## BUD21 – U3 small nucleolar RNA-associated protein 16, Saccharomyces cerevisiae

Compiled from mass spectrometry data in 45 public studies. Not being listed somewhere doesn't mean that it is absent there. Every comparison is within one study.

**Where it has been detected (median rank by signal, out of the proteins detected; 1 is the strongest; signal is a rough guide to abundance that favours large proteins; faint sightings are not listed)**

cultured cells | no. 1700 of 3800 (33 studies, middle half 1300 to 1900)

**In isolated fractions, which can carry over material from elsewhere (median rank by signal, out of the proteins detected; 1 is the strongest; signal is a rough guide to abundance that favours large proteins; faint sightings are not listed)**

cultured cells, 78,000 g pellet | no. 540 of 2800 (1 study)
cultured cells, 24,000 g pellet | no. 600 of 3400 (1 study)
cultured cells, chromatin | no. 870 of 4300 (2 studies, 700 to 1000)
cultured cells, 12,000 g pellet | no. 930 of 3600 (1 study)
cultured cells, insoluble fraction | no. 910 of 3200 (1 study)
cultured cells, crude membranes | no. 1000 of 3500 (1 study)

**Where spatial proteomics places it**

nucleus | yeast cells

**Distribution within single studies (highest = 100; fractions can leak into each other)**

fractions of cultured cells: ER membranes, Rtn1 immunoisolation 100, crude membranes 76, whole 42, carbonate-washed membranes 7
fractions of cultured cells: 24,000 g pellet 100, 78,000 g pellet 94, 12,000 g pellet 62, 6,000 g pellet 41, down to cytosol 21

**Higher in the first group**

2 h recovery vs YPE growth, wild type — Saccharomyces cerevisiae cells — 1.7× (n=3)
prior heat shock vs no heat shock, 1 h glucose starvation — haploid Saccharomyces cerevisiae cells grown in SCD medium — 1.9× (n=4)

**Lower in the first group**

tunicamycin (4 h) vs untreated — wild-type Saccharomyces cerevisiae cells grown in SCD medium — 3.2× (n=4)
tunicamycin (4 h) vs untreated, in rpn4 deletion cells — wild-type Saccharomyces cerevisiae cells grown in SCD medium — 1.6× (n=4)
Zeocin vs untreated, in wild-type cells — chromatin fraction of alpha-factor G1-arrested Saccharomyces cerevisiae cells — 2.7× (n=3)
42 °C for 60 min vs 25 °C, Hsf1-depleted Msn2/4-deleted cells — Saccharomyces cerevisiae cells — 4.8× (n=3)
37 °C for 60 min vs 25 °C, Hsf1-depleted Msn2/4-deleted cells — Saccharomyces cerevisiae cells — 2.1× (n=3)
42 °C for 30 min vs 25 °C, Hsf1-depleted Msn2/4-deleted cells — Saccharomyces cerevisiae anchor-away strain cells — 1.9× (n=3)
Hsf1 depletion with Msn2/Msn4 deletion vs control strain, at 42 °C for 30 min — Saccharomyces cerevisiae anchor-away strain cells — 1.6× (n=3)
desiccated and rehydrated soluble fraction vs total lysate — clarified lysate of Saccharomyces cerevisiae BY4742 cells from log-phase culture — 1.6× (n=3)
2 ug/ml tunicamycin (3 h) vs untreated — whole-cell homogenate of Saccharomyces cerevisiae (strain SSY122) cells grown in SCD medium — 2.6× (n=3)
oleate vs glucose as carbon source — whole cells of Saccharomyces cerevisiae strain BY4741 — 1.8× (n=4)

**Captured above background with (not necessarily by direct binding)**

eGFP-Atg8 pull-down (wild-type Ede1) vs untagged control — anti-GFP pull-downs from rapamycin-treated Saccharomyces cerevisiae cells — quantified only in Atg8 with Ede1 (n=4)
eGFP-Atg8 pull-down (Ede1 AIM mutant) vs untagged control — anti-GFP pull-downs from rapamycin-treated Saccharomyces cerevisiae cells — quantified only in Atg8 with Ede1 AIM mutant (n=4)
Pwp2-GFP pull-down vs GFP alone, both with empty vector — GFP-Trap pull-downs from baker's yeast cells — 13× (n=4)
Pwp2-GFP pull-down vs GFP alone, both with b2-DHFR clogger induced — GFP-Trap pull-downs from baker's yeast cells — 15× (n=4)
Utp18-GFP pull-down vs GFP alone, both with empty vector — GFP-Trap pull-downs from baker's yeast cells — 10× (n=4)
Utp18-GFP pull-down vs GFP alone, both with b2-DHFR clogger induced — GFP-Trap pull-downs from baker's yeast cells — 13× (n=4)

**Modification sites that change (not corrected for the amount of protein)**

S13 phosphorylation (Q08492): nocodazole mitotic arrest (90 min) vs early S-phase (30 min) after release from G1 — W303 Saccharomyces cerevisiae cells synchronized in G1 with alpha factor and released — 1.3× higher (n=3)
S144 phosphorylation (Q08492): 8 days of starvation vs exponential growth, both untreated — Saccharomyces cerevisiae cells grown in SD medium — 4.1× higher (n=3)
S16 phosphorylation (Q08492): nitrogen starvation vs exponential growth, wild type — Saccharomyces cerevisiae wild-type cells grown in synthetic dextrose complete medium — 1.9× lower (n=6)
S39 phosphorylation (Q08492): starvation vs exponential growth — Saccharomyces cerevisiae BY4741 cells — quantified only in Exponential (n=2)
S65 phosphorylation (Q08492): nocodazole mitotic arrest (90 min) vs early S-phase (30 min) after release from G1 — W303 Saccharomyces cerevisiae cells synchronized in G1 with alpha factor and released — 1.8× lower (n=3)
S65 phosphorylation (Q08492): nitrogen starvation vs exponential growth, wild type — Saccharomyces cerevisiae wild-type cells grown in synthetic dextrose complete medium — 2.1× lower (n=6)
S79 phosphorylation (Q08492): nitrogen starvation vs exponential growth, wild type — Saccharomyces cerevisiae wild-type cells grown in synthetic dextrose complete medium — 2.2× lower (n=6)
T137 phosphorylation (Q08492): starvation vs exponential growth — Saccharomyces cerevisiae BY4741 cells — 3.1× higher (n=2)